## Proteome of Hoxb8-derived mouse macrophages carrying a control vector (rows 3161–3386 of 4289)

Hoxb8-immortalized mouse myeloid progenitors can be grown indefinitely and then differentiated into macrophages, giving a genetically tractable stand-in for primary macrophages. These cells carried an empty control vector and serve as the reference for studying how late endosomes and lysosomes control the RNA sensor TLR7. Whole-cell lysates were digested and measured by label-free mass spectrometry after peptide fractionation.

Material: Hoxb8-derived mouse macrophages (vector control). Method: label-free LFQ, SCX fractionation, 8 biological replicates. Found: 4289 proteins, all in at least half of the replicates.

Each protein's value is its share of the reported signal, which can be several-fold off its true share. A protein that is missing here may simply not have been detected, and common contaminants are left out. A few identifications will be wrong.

gene name,protein,share (ppm)
Cog2,Conserved oligomeric Golgi complex subunit 2,20
Synrg,Synergin gamma,20
Dnajc1,DnaJ homolog subfamily C member 1,20
Rb1cc1,RB1-inducible coiled-coil protein 1,20
Pnpo,Pyridoxine-5'-phosphate oxidase,20
Dcp1a,mRNA-decapping enzyme 1A,20
Heatr3,HEAT repeat-containing protein 3,20
Inpp5f,Phosphatidylinositide phosphatase SAC2,20
Scfd2,Sec1 family domain-containing protein 2,20
Otud4,OTU domain-containing protein 4,20
Acot8,Acyl-coenzyme A thioesterase 8,20
Ctps1,CTP synthase 1,20
Wfdc17,Activated macrophage/microglia WAP domain protein,20
Mcub,"Calcium uniporter regulatory subunit MCUb, mitochondrial",20
Mknk1,MAP kinase-interacting serine/threonine-protein kinase 1,20
Plcb2,"1-phosphatidylinositol 4,5-bisphosphate phosphodiesterase beta-2",20
Ano10,Anoctamin-10,20
Slmap,Sarcolemmal membrane-associated protein,20
Srpk2,SRSF protein kinase 2,20
Cep55,Centrosomal protein of 55 kDa,20
Tsr2,Pre-rRNA-processing protein TSR2 homolog,20
Poldip2,Polymerase delta-interacting protein 2,20
Cdc42bpb,Serine/threonine-protein kinase MRCK beta,20
Gmppb,Mannose-1-phosphate guanylyltransferase catalytic subunit beta,20
Tradd,Tumor necrosis factor receptor type 1-associated DEATH domain protein,20
Aspscr1,Tether containing UBX domain for GLUT4,20
Tsr1,Pre-rRNA-processing protein TSR1 homolog,20
Nelfa,Negative elongation factor A,20
Rnf40,E3 ubiquitin-protein ligase BRE1B,20
Uhrf2,E3 ubiquitin-protein ligase UHRF2,20
Dnajb1,DnaJ homolog subfamily B member 1,20
Mrps10,Small ribosomal subunit protein uS10m,20
Plekhm1,Pleckstrin homology domain-containing family M member 1,20
Hycc1,Hyccin,20
Cyb5r4,Cytochrome b5 reductase 4,20
Gstk1,Glutathione S-transferase kappa 1,20
Phka2,"Phosphorylase b kinase regulatory subunit alpha, liver isoform",20
Htatsf1,17S U2 SnRNP complex component HTATSF1,20
Gsk3a,Glycogen synthase kinase-3 alpha,20
Taok1,Serine/threonine-protein kinase TAO1,20
Riok1,Serine/threonine-protein kinase RIO1,20
Snx29,Sorting nexin-29,20
Elp1,Elongator complex protein 1,20
Ube2g2,Ubiquitin-conjugating enzyme E2 G2,20
Rsrc1,Serine/Arginine-related protein 53,20
Maea,E3 ubiquitin-protein transferase MAEA,20
Kiaa0319l,Dyslexia-associated protein KIAA0319-like protein,20
Vps51,Vacuolar protein sorting-associated protein 51 homolog,20
Cpsf2,Cleavage and polyadenylation specificity factor subunit 2,20
Csnk1a1,Casein kinase I isoform alpha,20
Cc2d1a,Coiled-coil and C2 domain-containing protein 1A,20
Lcmt1,Leucine carboxyl methyltransferase 1,20
Spryd7,SPRY domain-containing protein 7,20
Mrpl30,Large ribosomal subunit protein uL30m,20
Pgpep1,Pyroglutamyl-peptidase 1,20
Naa25,"N-alpha-acetyltransferase 25, NatB auxiliary subunit",20
Hsd17b8,(3R)-3-hydroxyacyl-CoA dehydrogenase,20
Txnl4a,Thioredoxin-like protein 4A,20
Fam241a,Uncharacterized protein FAM241A,20
Aida,"Axin interactor, dorsalization-associated protein",20
Pus10,tRNA pseudouridine synthase Pus10,20
Polr2k,"DNA-directed RNA polymerases I, II, and III subunit RPABC4",20
Fez2,Fasciculation and elongation protein zeta-2,19
Pofut2,GDP-fucose protein O-fucosyltransferase 2,19
Xpot,Exportin-T,19
Ranbp9,Ran-binding protein 9,19
Rnf14,E3 ubiquitin-protein ligase RNF14,19
Arhgap24,Rho GTPase-activating protein 24,19
Rab29,Ras-related protein Rab-7L1,19
Akap9,A-kinase anchor protein 9,19
Tprkb,EKC/KEOPS complex subunit Tprkb,19
Rabep1,Rab GTPase-binding effector protein 1,19
Tfeb,Transcription factor EB,19
Exoc6b,Exocyst complex component 6B,19
Ttc38,Tetratricopeptide repeat protein 38,19
Trim16,Tripartite motif-containing protein 16,19
Map3k3,Mitogen-activated protein kinase kinase kinase 3,19
Tbc1d1,TBC1 domain family member 1,19
Mrpl23,Large ribosomal subunit protein uL23m,19
Rin3,Ras and Rab interactor 3,19
Sec11a,Signal peptidase complex catalytic subunit SEC11A,19
Prex1,"Phosphatidylinositol 3,4,5-trisphosphate-dependent Rac exchanger 1 protein",19
Pik3cg,"Phosphatidylinositol 4,5-bisphosphate 3-kinase catalytic subunit gamma isoform",19
Fmr1,Fragile X messenger ribonucleoprotein 1,19
Micu2,"Calcium uptake protein 2, mitochondrial",19
Wdr48,WD repeat-containing protein 48,19
Homer3,Homer protein homolog 3,19
Nup88,Nuclear pore complex protein Nup88,19
Asrgl1,Isoaspartyl peptidase/L-asparaginase,19
Morf4l1,Mortality factor 4-like protein 1,19
Reps1,RalBP1-associated Eps domain-containing protein 1,19
Wdr11,WD repeat-containing protein 11,19
Pdp1,"[Pyruvate dehydrogenase [acetyl-transferring]]-phosphatase 1, mitochondrial",19
Luc7l,Putative RNA-binding protein Luc7-like 1,19
Ca13,Carbonic anhydrase 13,19
Usp19,Ubiquitin carboxyl-terminal hydrolase 19,19
Tbcc,Tubulin-specific chaperone C,19
Crybg3,Beta-gamma crystallin domain containing 3,19
Serhl,Serine hydrolase-like protein,19
Skic2,Superkiller complex protein 2,19
Prkar2b,cAMP-dependent protein kinase type II-beta regulatory subunit,19
Pold1,DNA polymerase delta catalytic subunit,19
Dlgap5,Disks large-associated protein 5,19
Ghitm,Growth hormone-inducible transmembrane protein,19
Ap3m2,AP-3 complex subunit mu-2,19
Spart,Spartin,19
Mrpl45,Large ribosomal subunit protein mL45,19
Pus7,Pseudouridylate synthase 7 homolog,19
Rpa2,Replication protein A 32 kDa subunit,19
Trappc9,Trafficking protein particle complex subunit 9,19
Adcy7,Adenylate cyclase type 7,19
Ermp1,Endoplasmic reticulum metallopeptidase 1,19
Rpia,Ribose-5-phosphate isomerase,19
Ncor2,Nuclear receptor corepressor 2,19
Ctdp1,RNA polymerase II subunit A C-terminal domain phosphatase,19
Mtmr12,Myotubularin-related protein 12,19
Sec22a,Vesicle-trafficking protein SEC22a,19
Pspc1,Paraspeckle component 1,19
Hspa14,Heat shock 70 kDa protein 14,19
Alkbh3,Alpha-ketoglutarate-dependent dioxygenase alkB homolog 3,19
Nup37,Nucleoporin Nup37,19
Mcrip1,Mapk-regulated corepressor-interacting protein 1,19
Ipo4,Importin-4,19
Cd82,CD82 antigen,19
Pc,"Pyruvate carboxylase, mitochondrial",19
Mbp,Myelin basic protein,19
Tbl2,Transducin beta-like protein 2,19
Ankrd13a,Ankyrin repeat domain-containing protein 13A,19
Rfc2,Replication factor C subunit 2,19
Adnp,Activity-dependent neuroprotector homeobox protein,19
Cfap36,Cilia- and flagella-associated protein 36,19
Gnpda2,Glucosamine-6-phosphate deaminase 2,19
Rimoc1,RAB7A-interacting MON1-CCZ1 complex subunit 1,19
Calcrl,Calcitonin gene-related peptide type 1 receptor,19
Spg7,Mitochondrial inner membrane m-AAA protease component paraplegin,18
Skic3,Superkiller complex protein 3,18
Usp25,Ubiquitin carboxyl-terminal hydrolase 25,18
Ppfibp1,Liprin-beta-1,18
Mcat,"Malonyl-CoA-acyl carrier protein transacylase, mitochondrial",18
Rps6ka5,Ribosomal protein S6 kinase alpha-5,18
Syn1,Synapsin-1,18
Guf1,"Translation factor Guf1, mitochondrial",18
Rbm27,RNA-binding protein 27,18
Gfm2,"Ribosome-releasing factor 2, mitochondrial",18
Tmem263,Transmembrane protein 263,18
Cpox,"Oxygen-dependent coproporphyrinogen-III oxidase, mitochondrial",18
Vps37b,Vacuolar protein sorting-associated protein 37B,18
Mrps31,Small ribosomal subunit protein mS31,18
Patl1,Protein PAT1 homolog 1,18
Cacul1,CDK2-associated and cullin domain-containing protein 1,18
Nfatc1,"Nuclear factor of activated T-cells, cytoplasmic 1",18
Pou2f1,"POU domain, class 2, transcription factor 1",18
Vti1a,Vesicle transport through interaction with t-SNAREs homolog 1A,18
Lrrc8d,Volume-regulated anion channel subunit LRRC8D,18
Mrps30,Large ribosomal subunit protein mL65,18
Mdp1,Magnesium-dependent phosphatase 1,18
Mtx1,Metaxin-1,18
Exosc3,Exosome complex component RRP40,18
Daglb,Diacylglycerol lipase-beta,18
Dhx29,ATP-dependent RNA helicase DHX29,18
Edc3,Enhancer of mRNA-decapping protein 3,18
Arhgap10,Rho GTPase-activating protein 10,18
Triobp,TRIO and F-actin-binding protein,18
Tbck,TBC domain-containing protein kinase-like protein,18
Atg5,Autophagy protein 5,18
RO60,RNA-binding protein Ro60,18
Smpd4,Sphingomyelin phosphodiesterase 4,18
Tax1bp3,Tax1-binding protein 3,18
Dohh,Deoxyhypusine hydroxylase,18
Ptpmt1,Phosphatidylglycerophosphatase and protein-tyrosine phosphatase 1,18
Git1,ARF GTPase-activating protein GIT1,18
Pef1,Peflin,18
Mtor,Serine/threonine-protein kinase mTOR,18
Ptcd3,Small ribosomal subunit protein mS39,18
Atp2c1,Calcium-transporting ATPase type 2C member 1,18
Slc31a1,High affinity copper uptake protein 1,18
Slc27a4,Long-chain fatty acid transport protein 4,18
Mrps18a,Large ribosomal subunit protein mL66,18
Slc12a6,Solute carrier family 12 member 6,18
Bckdha,"2-oxoisovalerate dehydrogenase subunit alpha, mitochondrial",18
Ube2j2,Ubiquitin-conjugating enzyme E2 J2,18
Surf1,Surfeit locus protein 1,18
Erc2,ERC protein 2,18
Polr2d,DNA-directed RNA polymerase II subunit RPB4,18
Exog,"Nuclease EXOG, mitochondrial",18
Atp11c,Phospholipid-transporting ATPase 11C,18
Sp100,Nuclear autoantigen Sp-100,18
Tstd3,Thiosulfate sulfurtransferase/rhodanese-like domain-containing protein 3,18
Wtap,Pre-mRNA-splicing regulator WTAP,18
Plau,Urokinase-type plasminogen activator,18
Tec,Tyrosine-protein kinase Tec,18
Sdhaf4,"Succinate dehydrogenase assembly factor 4, mitochondrial",18
Heatr1,HEAT repeat-containing protein 1,18
Clec5a,C-type lectin domain family 5 member A,18
Kif23,Kinesin-like protein KIF23,17
Il1rn,Interleukin-1 receptor antagonist protein,17
Mical1,[F-actin]-monooxygenase MICAL1,17
Pgam5,"Serine/threonine-protein phosphatase PGAM5, mitochondrial",17
Sympk,Symplekin,17
Cog6,Conserved oligomeric Golgi complex subunit 6,17
Clec10a,C-type lectin domain family 10 member A,17
Laptm5,Lysosomal-associated transmembrane protein 5,17
Supt6h,Transcription elongation factor SPT6,17
Itgal,Integrin alpha-L,17
Polr2c,DNA-directed RNA polymerase II subunit RPB3,17
Lsm3,U6 snRNA-associated Sm-like protein LSm3,17
Msh2,DNA mismatch repair protein Msh2,17
Aoah,Acyloxyacyl hydrolase,17
Ncapd2,Condensin complex subunit 1,17
Notch2,Neurogenic locus notch homolog protein 2,17
Gstp1,Glutathione S-transferase P 1,17
Chm,Rab proteins geranylgeranyltransferase component A 1,17
Ifi30,Gamma-interferon-inducible lysosomal thiol reductase,17
Adprs,ADP-ribosylhydrolase ARH3,17
Tgfb1,Transforming growth factor beta-1 proprotein,17
Szrd1,SUZ RNA-binding domain-containing,17
Dmxl2,DmX-like protein 2,17
Tnpo3,Transportin-3,17
Galnt1,Polypeptide N-acetylgalactosaminyltransferase 1,17
Mtpap,"Poly(A) RNA polymerase, mitochondrial",17
Pip4k2b,Phosphatidylinositol 5-phosphate 4-kinase type-2 beta,17
Rnf2,E3 ubiquitin-protein ligase RING2,17
Arpc1a,Actin-related protein 2/3 complex subunit 1A,17
Rrp1,Ribosomal RNA processing protein 1 homolog A,17
Tacc3,Transforming acidic coiled-coil-containing protein 3,17
Limd1,LIM domain-containing protein 1,17